**Mus musculus Fgfr1 – Fibroblast growth factor receptor 1**

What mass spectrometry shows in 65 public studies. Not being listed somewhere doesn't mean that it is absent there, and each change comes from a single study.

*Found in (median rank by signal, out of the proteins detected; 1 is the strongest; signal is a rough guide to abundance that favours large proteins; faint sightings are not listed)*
* cerebrospinal fluid [no. 280 of 1100 (7 studies, 210 to 420)]
* blood plasma [no. 580 of 1400 (3 studies, 450 to 700)]
* pulmonary artery smooth muscle cells [no. 870 of 2200 (1 study)]
* blood myeloid cells [no. 2300 of 6000 (1 study)]
* C2C12 cells [no. 3000 of 7200 (1 study)]
* peritoneal macrophages [no. 3400 of 6800 (1 study)]
* primary neurons [no. 4000 of 9200 (1 study)]
* NIH-3T3 cells [no. 3400 of 6200 (2 studies, 2900 to 3900)]
* calvaria [no. 2900 of 4600 (1 study)]
* striatum [no. 4000 of 8300 (2 studies, 2100 to 5900)]
* hippocampal neurons [no. 4100 of 8000 (1 study)]
* ML-1 cells [no. 3900 of 7000 (1 study)]
* hypothalamus [no. 3900 of 6600 (2 studies, 3200 to 4600)]
* cortex [no. 4100 of 6700 (1 study)]
* embryonic fibroblasts [no. 4100 of 6800 (6 studies, 1900 to 5500)]
* cerebellum [no. 4000 of 6300 (2 studies)]
* hippocampus [no. 4100 of 6800 (6 studies, 3500 to 4500)]
* cortical neurons [no. 4300 of 6900 (1 study)]
* anterior presomitic mesoderm [no. 4500 of 7500 (1 study)]
* embryo head [no. 4500 of 7400 (1 study)]
* somites [no. 4600 of 7500 (1 study)]
* lung fibroblasts [no. 4500 of 7100 (1 study)]
* posterior presomitic mesoderm [no. 4800 of 7400 (1 study)]
* adipose tissue [no. 4500 of 6500 (1 study)]
* cerebral cortex [no. 5200 of 8600 (1 study)]
* brain [no. 5800 of 9400 (3 studies, 3800 to 6600)]
* subcutaneous adipose tissue [no. 5700 of 8700 (1 study)]
* visceral adipose tissue [no. 5900 of 8700 (1 study)]
* glomeruli [no. 6400 of 9700 (1 study)]

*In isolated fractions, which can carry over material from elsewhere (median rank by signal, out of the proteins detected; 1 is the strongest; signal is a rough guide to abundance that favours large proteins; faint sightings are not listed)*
* MC3T3-E1 osteoblasts, extracellular vesicles [no. 180 of 650 (1 study)]
* cultured cancer cell lines, extracellular vesicles [no. 390 of 1400 (1 study)]
* E0771 LM2 cells, plasma membrane [no. 710 of 3300 (1 study)]
* striatum, synaptosomes [no. 1700 of 7800 (1 study)]

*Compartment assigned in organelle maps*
* plasma membrane [E14TG2a cells]

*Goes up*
* trametinib plus nintedanib (7 days) vs untreated — secreted proteins in concentrated culture supernatant of mouse 9091 pancreatic cancer cells — 2.1-fold (n=3)
* Compound 27 Elovl1 inhibitor (7 days) vs vehicle — membrane fraction of bone marrow cells from INR leukemic mice co-cultured with bone marrow endothelial cells — 2.5-fold (n=3)
* CYLD-deficient vs wild-type, day 3 of reprogramming — mouse embryonic fibroblasts and early iPSC colonies during reprogramming with Yamanaka factors — 1.7-fold (n=3)
* LB100 vs control shRNA without drug, both after 3 h telomere uncapping at 37 °C — TRF2ts Trf2-/-;p53-/- mouse embryonic fibroblasts — 1.6-fold (n=3)
* Dmxl1 and Dmxl2 double knockout vs control sgRNA — conditioned Opti-MEM medium (secretome) of doxycycline-induced Cas9 mouse embryonic fibroblasts — quantified only in Dmxl1/2 DKO (n=5)
* 50 nM rapamycin (40 h) vs DMSO in Ctu1 knockout cells — mouse EPP2 pancreatic cancer cells with doxycycline-induced Cas9 — 1.6-fold (n=5)
* 50 nM rapamycin (40 h) vs DMSO in Elp3 knockout cells — mouse EPP2 pancreatic cancer cells with doxycycline-induced Cas9 — 1.6-fold (n=5)
* 72 h vs 0 h — mouse embryonic stem cell-derived gastruloids — 2.8-fold (n=3)
* 96 h vs 0 h — mouse embryonic stem cell-derived gastruloids — 2-fold (n=3)
* 120 h vs 0 h — mouse embryonic stem cell-derived gastruloids — 2-fold (n=3)
* IL-4 vs untreated — cultured primary mouse mast cells — 2.1-fold (n=4)
* IgE and IL-4 vs untreated — cultured primary mouse mast cells — 2.5-fold (n=4)
* IgE and IL-33 vs untreated — cultured primary mouse mast cells — 1.6-fold (n=4)
* IL-4 and IL-33 vs untreated — cultured primary mouse mast cells — 4.9-fold (n=4)
* IgE, IL-4 and IL-33 vs untreated — cultured primary mouse mast cells — 4.1-fold (n=4)
* bafilomycin A1 vs mock — MutuDC dendritic cell line from mouse — 15-fold (n=3)

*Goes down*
* oxaliplatin (50 uM, 48 h) vs vehicle — cultured dorsal root ganglion explants of adult wild-type mice — 1.7-fold (n=4)
* day 3 vs day 0 of reprogramming, wild-type — mouse embryonic fibroblasts and early iPSC colonies during reprogramming with Yamanaka factors — 3.8-fold (n=3)
* day 3 vs day 0 of reprogramming, CYLD-deficient — mouse embryonic fibroblasts and early iPSC colonies during reprogramming with Yamanaka factors — 2.4-fold (n=3)
* medium from Atg7 knockout adipocytes vs medium from wild type adipocytes, both on high-fat diet — medium conditioned for 24 h by gonadal white adipose tissue adipocytes from high-fat-diet-fed mice — 1.8-fold (n=4)
* CpG vs mock — MutuDC dendritic cell line from mouse — 9-fold (n=3)

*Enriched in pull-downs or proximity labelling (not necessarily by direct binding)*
* biotin added vs no biotin, after yeast cell uptake — streptavidin pull-downs from mouse MuTuDC dendritic cells expressing TurboID-IRAP — quantified only in with biotin (n=4)
* BIN1 isoform 1-TurboID vs cytosolic TurboID proximity labeling — streptavidin pull-downs of TurboID-biotinylated proteins from mouse N2a neuroblastoma cells stably expressing TurboID, labelled with 50 µM biotin for 30 min — 3-fold (n=3)

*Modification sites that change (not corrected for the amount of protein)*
* S450 phosphorylation (P16092): insulin (100 nM, 10 min) vs no insulin, in MPQ-treated cells — mouse 3T3-L1 adipocytes differentiated in culture — 13-fold higher (n=4)
* S451 phosphorylation (P16092): insulin (100 nM, 10 min) vs no insulin, in control cells — mouse 3T3-L1 adipocytes differentiated in culture — 5.7-fold higher (n=6)
* S451 phosphorylation (P16092): insulin (100 nM, 10 min) vs no insulin, in MPQ-treated cells — mouse 3T3-L1 adipocytes differentiated in culture — 10-fold higher (n=4)
* S452 phosphorylation (P16092): insulin (100 nM, 10 min) vs no insulin, in control cells — mouse 3T3-L1 adipocytes differentiated in culture — 4.9-fold higher (n=6)
* S452 phosphorylation (P16092): insulin (100 nM, 10 min) vs no insulin, in MPQ-treated cells — mouse 3T3-L1 adipocytes differentiated in culture — 7.8-fold higher (n=4)
* T454 phosphorylation (P16092): insulin (100 nM, 10 min) vs no insulin, in control cells — mouse 3T3-L1 adipocytes differentiated in culture — 5.7-fold higher (n=6)
* T454 phosphorylation (P16092): chronic insulin vs untreated, both insulin-stimulated — mouse 3T3-L1 adipocytes differentiated in culture — 2.5-fold lower (n=4)
* Y463 phosphorylation (P16092): insulin (100 nM, 10 min) vs no insulin, in MPQ-treated cells — mouse 3T3-L1 adipocytes differentiated in culture — 12-fold higher (n=4)
* Y653 phosphorylation (P16092): Fgfr2 lacking exon 18 overexpression vs GFP — mouse NMuMG mammary epithelial cells stably expressing the indicated construct — quantified only in Fgfr2-dE18 (n=4)
* Y653 phosphorylation (P16092): Fgfr2 lacking exon 18 vs full-length Fgfr2 — mouse NMuMG mammary epithelial cells stably expressing the indicated construct — 2.4-fold higher (n=4)